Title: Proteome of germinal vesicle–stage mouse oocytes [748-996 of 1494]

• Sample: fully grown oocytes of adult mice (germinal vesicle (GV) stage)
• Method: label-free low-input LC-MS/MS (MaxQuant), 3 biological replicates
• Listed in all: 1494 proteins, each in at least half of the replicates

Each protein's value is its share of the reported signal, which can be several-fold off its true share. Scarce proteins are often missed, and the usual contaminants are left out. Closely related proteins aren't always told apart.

Micu1 [E9Q9E0]: 68 ppm; Nans [Q3TFB5]: 68 ppm; H3f3a [F8WI35]: 68 ppm, detected in 2 of 3; Rpl9 [Q5EBQ6]: 68 ppm; Ssb [Q8BTU4]: 68 ppm; Ube2s [A0A0U1RQ37]: 67 ppm; Naalad2 [Q3UZV6]: 67 ppm; Dynlrb1 [A2AVR9]: 67 ppm; Lamb1 [Q3UHL7]: 67 ppm; Fau [P62862]: 67 ppm; Clic4 [Q543N5]: 66 ppm; Fip1l1 [D3Z3F1]: 66 ppm; Serbp1 [Q3UMP4]: 66 ppm; Atp6ap2 [Q1XID4]: 65 ppm; Arih1 [H9KV21]: 65 ppm; Ap2b1 [Q5SWR1]: 65 ppm; Ddt [Q3UNI8]: 65 ppm; Dnaja3 [Q3TJA9]: 64 ppm.
Rpl28 [Q5M9J8]: 64 ppm; Cip2a [D3Z7B5]: 64 ppm; Fdft1 [Q3TS40]: 64 ppm; Mtch1 [A0A3Q4EG99]: 64 ppm; Pdpk1 [Q8K3L3]: 63 ppm; Vps4a [Q3TDX2]: 63 ppm; Glo1 [A5GZX3]: 63 ppm; Plin3 [Q2XSQ4]: 62 ppm; Sec24c [A0A286YDI8]: 62 ppm; Etfb [A0A0N4SVE0]: 62 ppm; Uba2 [H3BLR3]: 62 ppm; Rtca [Q3UAE6]: 62 ppm; Gclm [Q4FJZ6]: 62 ppm; Eif4b [Q3TDD8]: 62 ppm; Uchl4 [B2RTM4]: 61 ppm, detected in 2 of 3; Ngly1 [A0A286YCI0]: 61 ppm; Rps18 [Q561N5]: 61 ppm; Uqcrc2 [A0A140LI98]: 61 ppm.
Wnk2 [E9Q6Q2]: 61 ppm; Ubfd1 [Q9CYA9]: 61 ppm; Pcmt1 [Q545L9]: 61 ppm; Pfdn6 [Q792E4]: 61 ppm; Iars [Q3UWS7]: 61 ppm; Psma4 [Q3UCF0]: 60 ppm; Ostf1 [A0A494BA97]: 60 ppm; Cul3 [E9Q4T8]: 60 ppm; Nono [Q4FK11]: 60 ppm; Rab10 [Q4FJL0]: 60 ppm; Vps26a [Q6PE78]: 60 ppm; C1qbp [Q8R5L1]: 59 ppm; Esd [H3BKH6]: 59 ppm; Ctps [Q3TPP2]: 59 ppm; mKIAA0315 [Q8CHG6]: 59 ppm; Diaph1 [E9PV41]: 59 ppm; Upp1 [Q5SUC8]: 59 ppm; Tomm70a [Q3TSX8]: 59 ppm.
Ptgr1 [Q4FJY5]: 58 ppm; Arpc1b [Q3U094]: 57 ppm; Lsm1 [Q544C9]: 57 ppm; Npm1 [Q5SQB0]: 57 ppm; Mapk3 [D3Z3G6]: 56 ppm; Sec61a1 [Q3TJD0]: 56 ppm; Dop1b [A0A2I3BRZ2]: 56 ppm; Bcap31 [Q3U9U5]: 56 ppm; Kbtbd8 [A0A0N4SV97]: 55 ppm; Calb1 [Q8C5H2]: 55 ppm; Scamp1 [Q3TSA8]: 55 ppm; Bpnt1 [Q3UBN8]: 55 ppm; Wipi2 [D3YWK1]: 55 ppm; Mtmr7 [G3V027]: 54 ppm; Ube2n [A2RTT4]: 54 ppm; Tsn [Q545E6]: 54 ppm; Cc2d1b [Q7TPN1]: 54 ppm; Cbr1 [B2RXY7]: 54 ppm.
Cox6b1 [A0A140LIU3]: 54 ppm; Usp30 [A0A0G2JDF7]: 54 ppm; Rtraf [Q4VA29]: 54 ppm; Ppid [Q3UB60]: 54 ppm; Nceh1 [Q8BYQ0]: 54 ppm; Eif3f [Q6IRT4]: 53 ppm; Slc25a4 [Q8BVI9]: 53 ppm; Vapb [Q8BH80]: 53 ppm; Rbmx [A2AFI3]: 53 ppm; Pithd1 [B1AV57]: 53 ppm; Nlrp4e [B9EIC2]: 53 ppm; Lrrc59 [Q3TF84]: 53 ppm; Dync1li1 [Q3TWG5]: 53 ppm; Psmd1 [Q8BU34]: 53 ppm; Atp6v1e1 [A0A0N4SW07]: 52 ppm; Nlrp4g [Q3UWL9]: 52 ppm; Map2k2 [Q91YS7]: 52 ppm; Oat [Q3TG75]: 52 ppm.
Dctn2 [Q3TPZ5]: 52 ppm; Itga6 [Q8CC06]: 51 ppm; Tnpo1 [Q3TKD0]: 51 ppm; Tm9sf3 [A0A498WGK6]: 51 ppm; Vps29 [D3Z645]: 51 ppm; Fkbp2 [Q3TND1]: 51 ppm; Sdha [A0A1Y7VJ55]: 51 ppm; Acat2 [G3XA25]: 50 ppm; Aldh3a2 [Q8C3C9]: 50 ppm; Sfr1 [E3WH30]: 50 ppm; Ttc5 [Q8C8M9]: 50 ppm; Pex16 [Q3TRJ6]: 50 ppm, detected in 2 of 3; Ndufs6 [A0A1Y7VKP8]: 50 ppm; Vbp1 [Q3TIR6]: 50 ppm; Coro1b [A2RS22]: 50 ppm; Ube2i [Q8CFZ0]: 50 ppm; Abcf3 [A0A338P6L5]: 50 ppm; Rps24 [A0A286YEB7]: 49 ppm.
Gorasp2 [Q3TG07]: 49 ppm; O70182 (Cytoplasmic dynein heavy chain): 49 ppm; Eif4g2 [G3XA17]: 49 ppm; Acly [Q3V117]: 49 ppm; Sfpq [Q3TZL2]: 49 ppm; Eif3h [Q8BTX5]: 49 ppm; Hdac6 [Q3U4Q5]: 49 ppm; Ndc1 [J3QPB5]: 48 ppm; Ddx5 [Q8BTS0]: 48 ppm; Slc30a3 [S4R169]: 48 ppm; Ndufs2 [D3YXT0]: 48 ppm; Dazap1 [Q3U878]: 47 ppm; Sucla2 [Q3UCC6]: 47 ppm; Pgam5 [B7ZNW0]: 47 ppm; Ddx39b [A0A1S6GWH2]: 47 ppm; Rps15a [Q5M9M4]: 47 ppm; Mtx2 [Q3TI40]: 47 ppm; Nck1 [Q8BH99]: 47 ppm.
Rps9 [D3YWH9]: 47 ppm; Fam107b [A0A2I3BR29]: 46 ppm; Pfdn5 [E9PVG3]: 46 ppm; Tigar [B2RWB7]: 46 ppm; Aldh16a1 [D3Z0B9]: 46 ppm; Stx12 [Q3TDG9]: 46 ppm; Stmn1 [D3Z5N2]: 46 ppm; Esyt1 [A0A1W2P784]: 46 ppm; Ptpn11 [Q9CT18]: 46 ppm; Gsta4 [A0A1L1SS61]: 46 ppm; Rhot2 [H3BKL2]: 46 ppm; Rpl23 [A2A6F8]: 46 ppm; Lars [Q7TSZ3]: 46 ppm; Erp44 [Q3URM4]: 45 ppm; Myh14 [A0A140LI60]: 45 ppm, detected in 2 of 3; Lman1 [Q3U944]: 45 ppm; Ctnna1 [Q545R0]: 45 ppm; Nipsnap1 [Q5SVF7]: 45 ppm.
Pik3r4 [B2RXR2]: 45 ppm; Aaas [Q3TEP0]: 45 ppm; Spr [Q91XH5]: 45 ppm; Lsm4 [Q9D181]: 45 ppm; Pa2g4 [Q3UMW2]: 44 ppm; Aco2 [A0A2R8VJW0]: 44 ppm; Tmem199 [Q3TZ80]: 44 ppm; Polr2d [A0A3Q4L2S8]: 44 ppm; Dnajb6 [A0A0G2JER9]: 44 ppm; Rps20 [Q5BLK2]: 43 ppm; Ube2g1 [Q5F239]: 43 ppm; Hspa1b [Q3TU85]: 43 ppm; Erlec1 [Q9CWA6]: 43 ppm; Mms19 [F7C9N6]: 43 ppm; Pisd [Q505E1]: 43 ppm; Capza2 [Q5DQJ3]: 43 ppm; Ppih [Q4G0C5]: 43 ppm; Macf1 [B1ARU4]: 43 ppm.
Gk [Q3TEN9]: 42 ppm; Tpm1 [E9Q456]: 42 ppm; Srsf3 [Q3U781]: 42 ppm; Czib [A2A8E2]: 42 ppm; Scfd1 [A0A1W2P6R7]: 41 ppm; Ap2a1 [A0A140LIG7]: 41 ppm; Bcap29 [Q542A1]: 41 ppm, detected in 2 of 3; Rcc2 [A2AWQ2]: 40 ppm; Sdhb [Q3TE45]: 40 ppm; Ndufb5 [D3Z568]: 40 ppm; Agfg1 [A0A087WNV1]: 40 ppm; Dsp [E9PZW0]: 40 ppm, detected in 2 of 3; Atp6v1f [A0A0N4SVE1]: 40 ppm; Xrcc6 [A0A0R4J187]: 40 ppm; Psmb1 [Q6RI64]: 40 ppm; Acsl4 [Q91YN3]: 40 ppm; Fbxw13 [Q8BI57]: 40 ppm; Srsf7 [A0A3Q4EH04]: 40 ppm.
Bscl2 [A0A0R4J225]: 39 ppm; Tusc3 [Q8BMU5]: 39 ppm; Iah1 [A0A1Y7VKC6]: 39 ppm; Ubxn4 [A0A0R4J078]: 39 ppm; Metap2 [Q58E65]: 39 ppm; Rab22a [A2ARZ7]: 39 ppm; Golga2 [Z4YJU8]: 39 ppm; QNG1 [G3X8U3]: 39 ppm; Ppp4r1 [E9PX53]: 39 ppm; Cobll1 [B1AZ14]: 38 ppm; Ptgfrn [Q69ZJ6]: 38 ppm; Cox7a2l [Q99KD6]: 38 ppm; Wasl [Q7TPN5]: 38 ppm; Dlat [Q99LL2]: 38 ppm; Lsm5 [A0A0N4SUT0]: 38 ppm; Zw10 [A0A1L1SST9]: 37 ppm; Rap2b [Q6ZWR0]: 37 ppm; Ttk [Q3TPW2]: 37 ppm.
Ndufa8 [A0A1S6GWI0]: 37 ppm; Tfrc [Q542D9]: 37 ppm; Rrbp1 [A2AVJ7]: 37 ppm; Lcmt1 [A2RTH5]: 37 ppm; Reep2 [C1IE02]: 37 ppm; Snrpd3 [Q91VM2]: 36 ppm; Csrp2 [Q9D1M8]: 36 ppm; Fbxw14 [B9EHJ2]: 36 ppm, detected in 2 of 3; Smc4 [Q6P7V9]: 36 ppm; Ybx1 [Q810K5]: 36 ppm; Abr [E9PUE7]: 36 ppm; Dhx9 [A0A087WPL5]: 36 ppm; Cnpy4 [D3Z0T5]: 36 ppm, detected in 2 of 3; Psmd4 [Q3ULG4]: 36 ppm; Nrbp1 [Q3TCW5]: 35 ppm; Pgd [Q91YT9]: 35 ppm; Parp1 [Q921K2]: 35 ppm; Celf1 [A0A0R4J0T5]: 35 ppm.
Aip [D3YW40]: 35 ppm; Tbc1d15 [Q4TVN0]: 35 ppm; Fdps [Q4FJN9]: 35 ppm, detected in 2 of 3; Dctn1 [D3YX34]: 35 ppm; Man2c1 [F8WIE1]: 35 ppm; Khdc1c [B9EIT9]: 35 ppm, detected in 2 of 3; Psmd13 [B2RT97]: 35 ppm; Ndufv1 [D3YUM1]: 34 ppm; Rab5b [B2RPS1]: 34 ppm; Aldh4a1 [Q6P9Q7]: 34 ppm; Zar1l [C3VD30]: 34 ppm; Cks2 [Q545R9]: 34 ppm; Por [Q05DV1]: 34 ppm; Uso1 [A0A0J9YUG0]: 34 ppm; Pak1 [G5E884]: 33 ppm; Sptan1 [B7ZWK3]: 33 ppm; Eif3e [Q3UIG0]: 33 ppm; Tfg [Q9D828]: 33 ppm.
Acadsb [Q7TMY2]: 33 ppm; Pdlim2 [A0A087WPL1]: 33 ppm; Supt16 [G3X956]: 32 ppm; Eif1 [Q4V9T8]: 32 ppm; Uqcrb [Q9CQB4]: 32 ppm; Ndufb10 [D3YUK4]: 32 ppm; Atp1b3 [Q544Q7]: 32 ppm; Dars [Q8BK18]: 32 ppm; Cycs [Q56A15]: 32 ppm; Csnk2b [G3UXG7]: 32 ppm; Wdr5 [Q3UNQ3]: 32 ppm; Psmd6 [Q8C1T2]: 32 ppm; Rap1b [Q52L50]: 32 ppm; Sms [E9PZ58]: 32 ppm; Dhfr [Q544T5]: 32 ppm.